== UDP-glucose 6-dehydrogenase (UGD2), Chlamydomonas reinhardtii ==

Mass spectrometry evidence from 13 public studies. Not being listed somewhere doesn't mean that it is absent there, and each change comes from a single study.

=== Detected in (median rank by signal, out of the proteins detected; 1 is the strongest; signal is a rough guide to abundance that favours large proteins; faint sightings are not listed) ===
- cultured cells: no. 250 of 1900 (10 studies, middle half 210 to 380)

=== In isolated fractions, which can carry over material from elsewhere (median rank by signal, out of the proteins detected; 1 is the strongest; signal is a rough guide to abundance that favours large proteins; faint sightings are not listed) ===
- flagella, membrane and matrix: no. 120 of 560 (1 study)
- cultured cells, culture medium: no. 180 of 690 (1 study)
- cultured cells, extracellular vesicles: no. 310 of 1400 (1 study)

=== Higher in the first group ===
- 0.2 M NaCl for 18 h vs time-matched control without added NaCl, in cultures of Chlamydomonas reinhardtii low-starch strain CC-4325 sta1-1 grown in TAP medium: 1.4-fold (n=2)